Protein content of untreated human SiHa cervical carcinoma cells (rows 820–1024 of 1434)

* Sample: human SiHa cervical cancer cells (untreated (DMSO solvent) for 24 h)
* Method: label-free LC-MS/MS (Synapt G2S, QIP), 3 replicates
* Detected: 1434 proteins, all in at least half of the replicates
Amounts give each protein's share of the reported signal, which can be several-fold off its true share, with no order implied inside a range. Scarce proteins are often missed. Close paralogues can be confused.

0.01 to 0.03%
* ACSL4 [O60488]
* ACTR1A [P61163]
* ADK [P55263]
* ADSS2 [P30520]
* AGPS [O00116]
* AK2 [P54819]
* AKR1C1 [Q04828]
* AKR7A2 [O43488]
* ALDH18A1 [P54886]
* ALDH9A1 [P49189]
* ANP32E [Q9BTT0]
* ANXA8 [P13928]
* AP3B1 [O00203]
* API5 [Q9BZZ5]
* ARPC3 [O15145]
* ARPC4 [P59998]
* ATP6V0D1 [P61421]
* ATP6V1A [P38606]
* BAX [Q07812]
* BLVRB [P30043]
* BUB3 [O43684]
* CAPG [P40121]
* CARHSP1 [Q9Y2V2]
* CCAR2 [Q8N163]
* CD70 [P32970]
* CDC73 [Q6P1J9]
* CDK3 [Q00526]
* CDV3 [Q9UKY7]
* CMPK1 [P30085]
* CNN2 [Q99439]
* CNN3 [Q15417]
* COPG1 [Q9Y678]
* COPS4 [Q9BT78]
* CORO1C [Q9ULV4]
* CSNK2A1 [P68400]
* CSNK2A2 [P19784]
* CSNK2A3 [Q8NEV1]
* CTNNA1 [P35221]
* CTNND1 [O60716]
* CTSD [P07339]
* CUL4A [Q13619]
* CUL4B [Q13620]
* CYFIP2 [Q96F07]
* DCTN2 [Q13561]
* DDX27 [Q96GQ7]
* DDX43 [Q9NXZ2]
* DDX46 [Q7L014]
* DDX50 [Q9BQ39]
* DECR1 [Q16698]
* DHX57 [Q6P158]
* DLAT [P10515]
* DLD [P09622]
* DUT [P33316]
* DYNC1LI1 [Q9Y6G9]
* EFHD1 [Q9BUP0]
* EIF1AY [O14602]
* EIF3E [P60228]
* EIF3I [Q13347]
* EIF3M [Q7L2H7]
* EIF4B [P23588]
* ERO1A [Q96HE7]
* FARSB [Q9NSD9]
* FBL [P22087]
* FDPS [P14324]
* FKBP1A [P62942]
* FXR1 [P51114]
* FXR2 [P51116]
* GET3 [O43681]
* GFM1 [Q96RP9]
* GFPT1 [Q06210]
* GLB1 [P16278]
* GLRX3 [O76003]
* GMPS [P49915]
* GNAL [P38405]
* GNB1 [P62873]
* GNB4 [Q9HAV0]
* GNS [P15586]
* GTF2I [P78347]
* H3-3A [P84243]
* H3-5 [Q6NXT2]
* HAT1 [O14929]
* HDAC1 [Q13547]
* HDAC2 [Q92769]
* HDGF [P51858]
* HEBP2 [Q9Y5Z4]
* HLA-A [P04439]
* HMGCS1 [Q01581]
* HPRT1 [P00492]
* HSPBP1 [Q9NZL4]
* HTRA1 [Q92743]
* IPO4 [Q8TEX9]
* KDM1A [O60341]
* KHDRBS1 [Q07666]
* KIF5C [O60282]
* KPNA1 [P52294]
* KPNA5 [O15131]
* KRT222 [Q8N1A0]
* LARP1 [Q6PKG0]
* LONP1 [P36776]
* LUC7L2 [Q9Y383]
* MAGOH [P61326]
* MAGOHB [Q96A72]
* MAPK1 [P28482]
* MRE11 [P49959]
* MRTO4 [Q9UKD2]
* NACA4P [Q9BZK3]
* NAMPT [P43490]
* NANS [Q9NR45]
* NDUFAB1 [O14561]
* NDUFS1 [P28331]
* NDUFS8 [O00217]
* NPEPPSL1 [A6NEC2]
* NSF [P46459]
* NUP188 [Q5SRE5]
* NUP85 [Q9BW27]
* OGDH [Q02218]
* PCYOX1 [Q9UHG3]
* PDHA1 [P08559]
* PDLIM5 [Q96HC4]
* PDXK [O00764]
* PFDN2 [Q9UHV9]
* PPP4C [P60510]
* PRPF6 [O94906]
* PSMA2 [P25787]
* PSMB1 [P20618]
* PSMC1 [P62191]
* PSMD9 [O00233]
* PSME2 [Q9UL46]
* PSME3 [P61289]
* PSMG1 [O95456]
* PTBP3 [O95758]
* PTPA [Q15257]
* Q56UQ5 – TPT1-like protein
* QARS1 [P47897]
* RAB10 [P61026]
* RAB11A [P62491]
* RAB11B [Q15907]
* RAB1A [P62820]
* RAB1B [Q9H0U4]
* RAB1C [Q92928]
* RAB35 [Q15286]
* RAB4B [P61018]
* RAB5C [P51148]
* RAB8A [P61006]
* RAB8B [Q92930]
* RCN2 [Q14257]
* RECQL [P46063]
* ROCK2 [O75116]
* RPL13AP3 [Q6NVV1]
* RPL28 [P46779]
* RPL29 [P47914]
* RPS10P5 [Q9NQ39]
* RPS26P11 [Q5JNZ5]
* RPS4Y1 [P22090]
* RPS4Y2 [Q8TD47]
* RRBP1 [Q9P2E9]
* RRM1 [P23921]
* RTCB [Q9Y3I0]
* RTRAF [Q9Y224]
* S100A13 [Q99584]
* SAE1 [Q9UBE0]
* SAFB2 [Q14151]
* SARNP [P82979]
* SARS1 [P49591]
* SEC23A [Q15436]
* SEC23B [Q15437]
* SEPTIN11 [Q9NVA2]
* SEPTIN7 [Q16181]
* SERTAD2 [Q14140]
* SF1 [Q15637]
* SGTA [O43765]
* SLC25A3 [Q00325]
* SLC25A31 [Q9H0C2]
* SLC7A5 [Q01650]
* SNRNP70 [P08621]
* SNX2 [O60749]
* SQSTM1 [Q13501]
* SRM [P19623]
* SRSF2 [Q01130]
* STRAP [Q9Y3F4]
* STXBP1 [P61764]
* STXBP2 [Q15833]
* TARDBP [Q13148]
* THBS1 [P07996]
* TIA1 [P31483]
* TNPO2 [O14787]
* TPD52 [P55327]
* TTC13 [Q8NBP0]
* TXNDC12 [O95881]
* U2AF2 [P26368]
* UBA3 [Q8TBC4]
* UBAP2L [Q14157]
* UBE2NL [Q5JXB2]
* UBQLN2 [Q9UHD9]
* UBQLN4 [Q9NRR5]
* UNC45A [Q9H3U1]
* USP10 [Q14694]
* USP5 [P45974]
* USP7 [Q93009]
* VDAC1 [P21796]
* VDAC2 [P45880]
* VPS4A [Q9UN37]
* XRN2 [Q9H0D6]
* YARS1 [P54577]
* ZGRF1 [Q86YA3]